# Homo sapiens RYR2 Ryanodine receptor 2

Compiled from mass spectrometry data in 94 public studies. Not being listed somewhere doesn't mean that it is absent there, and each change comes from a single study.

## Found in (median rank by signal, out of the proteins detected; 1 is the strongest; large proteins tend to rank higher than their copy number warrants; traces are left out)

- prefrontal cortex [no. 140 of 8500 (1 study)]
- right atrium [no. 160 of 5200 (2 studies, 67 to 260)]
- left atrial appendage [no. 160 of 2200 (1 study)]
- left atrium [no. 250 of 5300 (1 study)]
- heart left ventricle [no. 210 of 3100 (5 studies, 58 to 610)]
- CA1 region of hippocampus [no. 310 of 5300 (1 study)]
- iPSC-derived cardioids [no. 320 of 4600 (1 study)]
- right atrial appendage [no. 320 of 3900 (1 study)]
- lymph node [no. 300 of 2000 (1 study)]
- left ventricle [no. 490 of 5000 (5 studies, 150 to 800)]
- premotor cortex [no. 470 of 3700 (1 study)]
- interventricular septum [no. 580 of 5400 (1 study)]
- perirhinal cortex [no. 650 of 4900 (1 study)]
- thyroid [no. 410 of 1900 (1 study)]
- heart [no. 560 of 3500 (4 studies, 330 to 940)]
- entorhinal cortex [no. 720 of 4800 (1 study)]
- right ventricle myocardium [no. 540 of 2600 (1 study)]
- nasal secretions [no. 510 of 1400 (1 study)]
- iPSC-derived cardiomyocytes [no. 840 of 3300 (5 studies, 630 to 4300)]
- left ventricle myocardium [no. 800 of 2700 (2 studies, 590 to 1000)]
- myocardium [no. 830 of 2800 (1 study)]
- white matter [no. 1200 of 5200 (2 studies, 180 to 2300)]
- stem cell-derived cardiomyocyte aggregates [no. 1100 of 4000 (1 study)]
- skeletal muscle [no. 1300 of 4400 (4 studies, 500 to 1800)]
- hippocampus [no. 1300 of 4200 (3 studies, 400 to 1700)]
- meninges [no. 950 of 2400 (1 study)]
- dentate gyrus [no. 1400 of 4900 (1 study)]
- cerebral cortex [no. 1500 of 5500 (5 studies, 520 to 2000)]
- cardiac organoids [no. 1200 of 3900 (1 study)]
- tonsil [no. 1500 of 5000 (1 study)]
- temporal cortex [no. 1500 of 4800 (2 studies, 1300 to 1700)]
- occipital cortex [no. 1400 of 3800 (1 study)]
- temporal lobe [no. 1400 of 3800 (1 study)]
- substantia nigra [no. 1600 of 5000 (2 studies, 1500 to 1700)]
- frontal cortex [no. 1500 of 3900 (4 studies, 190 to 3300)]
- parietal cortex [no. 1500 of 3700 (1 study)]
- brain [no. 1800 of 4700 (5 studies, 1500 to 3400)]
- mitral valve [no. 1400 of 3000 (1 study)]
- muscle-tendon tissue [no. 1500 of 3000 (1 study)]
- motor cortex [no. 1500 of 3000 (1 study)]
- cardiac microtissue [no. 1600 of 3300 (1 study)]
- cerebellum [no. 1700 of 3700 (5 studies, 830 to 2200)]
- dorsolateral prefrontal cortex [no. 1500 of 2800 (1 study)]
- skeletal muscle fibers [no. 1400 of 2300 (2 studies, 1200 to 1600)]
- cortical organoids [no. 2500 of 6100 (1 study)]
- HT-1080 cells [no. 2200 of 4200 (1 study)]
- temporal artery [no. 2200 of 4200 (1 study)]
- A549 cells (Homo sapiens with Influenza A virus) [no. 2700 of 5600 (1 study)]
- NT2-D1 cells [no. 2700 of 4800 (1 study)]
- MAST109 cells [no. 3800 of 8700 (1 study)]
- valve interstitial cells [no. 3700 of 7600 (1 study)]
- urinary bladder [no. 3000 of 4600 (1 study)]
- PANC-1 cells [no. 4100 of 8600 (1 study)]
- occipital artery [no. 2900 of 4200 (1 study)]
- high-grade glioma [no. 3000 of 4600 (1 study)]
- iPSC-derived cardiac cells [no. 4100 of 6800 (1 study)]
- SEM cells [no. 4500 of 8100 (1 study)]
- Ishikawa cells [no. 4100 of 6800 (1 study)]
- ovarian tumor [no. 4600 of 7300 (1 study)]
- Mast97 cells [no. 5000 of 8700 (1 study)]
- thoracic aorta [no. 4700 of 6800 (1 study)]
- KCNR cells [no. 5400 of 8700 (1 study)]
- HCT116 cells [no. 5100 of 7400 (1 study)]
- Merkel cell carcinoma xenograft tumor (Homo sapiens with Mus musculus) [no. 6400 of 11000 (1 study)]

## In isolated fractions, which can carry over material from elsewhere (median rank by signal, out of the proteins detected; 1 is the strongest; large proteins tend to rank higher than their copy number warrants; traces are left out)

- cerebral cortex, synaptoneurosomes [no. 100 of 5400 (1 study)]
- cerebral cortex, sarkosyl-insoluble fraction [no. 68 of 1800 (1 study)]
- angular gyrus, sarkosyl-insoluble fraction [no. 140 of 7500 (1 study)]
- SU-DHL-5 cells, chromatin [no. 190 of 3400 (1 study)]
- angular gyrus, Sarkosyl-soluble fraction [no. 230 of 4000 (1 study)]
- MRC-5 cells, membranes [no. 160 of 870 (1 study)]
- white matter, extracellular vesicles [no. 650 of 3500 (1 study)]
- brain white matter, myelin [no. 750 of 4600 (1 study)]

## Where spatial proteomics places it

- endoplasmic reticulum/sarcoplasmic reticulum [iPSC-CMs]

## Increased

- 10-week cortical organoids differentiated from human induced pluripotent stem cells vs human induced pluripotent stem cells (UCLiOO017-A-1 line) | cortical organoids (IDMA medium) vs undifferentiated iPSCs | quantified only in IDMA organoid (n=3)
- 10-week cortical organoids differentiated from human induced pluripotent stem cells vs human induced pluripotent stem cells (UCLiOO017-A-1 line) | cortical organoids (BrainPhys medium) vs undifferentiated iPSCs | quantified only in BrainPhys organoid (n=3)
- H9 human embryonic stem cells differentiating into induced neurons by NGN2 induction | day 2 vs day 0 of neuronal differentiation | 1.4-fold (n=2)
- H9 human embryonic stem cells differentiating into induced neurons by NGN2 induction | day 10 vs day 0 of neuronal differentiation | 2.1-fold (n=2)
- H9 human embryonic stem cells differentiating into induced neurons by NGN2 induction | day 12 vs day 0 of neuronal differentiation | 2.4-fold (n=2)
- human iPSC-derived cardiomyocytes | day 60 vs day 5 of maturation, wild type | 51-fold (n=3)
- human iPSC-derived cardiomyocytes | day 60 vs day 5 of maturation, cTnC D65A mutant | 13-fold (n=3)

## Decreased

- human HT-1080 cells | PSTK knockout vs wild type, both treated with BSO | 1.9-fold (n=5)
- H9 human embryonic stem cells differentiating into induced neurons by NGN2 induction | day 4 vs day 0 of neuronal differentiation | 2.3-fold (n=2)
- H9 human embryonic stem cells differentiating into induced neurons by NGN2 induction | day 6 vs day 0 of neuronal differentiation | 2.3-fold (n=2)

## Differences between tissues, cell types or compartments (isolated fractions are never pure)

- cortical brain tissue of healthy adult humans | isolated cerebral vessels vs bulk cortical tissue | 2.8-fold lower (n=4)
- Homo sapiens skeletal muscle fibers | fast-twitch vs slow-twitch fibers, before training | 1.5-fold higher (n=5)
- laser-microdissected formalin-fixed post-mortem human brain tissue | white matter vs cortex in control brain | 8-fold lower (n=3)

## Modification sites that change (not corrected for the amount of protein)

- K2656 ubiquitylation (GlyGly on lysine) (Q92736): left atrial appendage tissue of patients undergoing cardiac valve surgery | atrial fibrillation vs sinus rhythm | 1.9-fold lower (n=3)
- K4960 ubiquitylation (GlyGly on lysine) (Q92736): left atrial appendage tissue of patients undergoing cardiac valve surgery | atrial fibrillation vs sinus rhythm | 1.8-fold higher (n=3)
- S2808 phosphorylation (Q92736): left ventricle myocardium of adult humans | advanced heart failure vs non-failing control | 1.6-fold lower (n=8)
- S2814 phosphorylation (Q92736): left ventricle myocardium of adult humans | advanced heart failure vs non-failing control | 1.5-fold lower (n=8)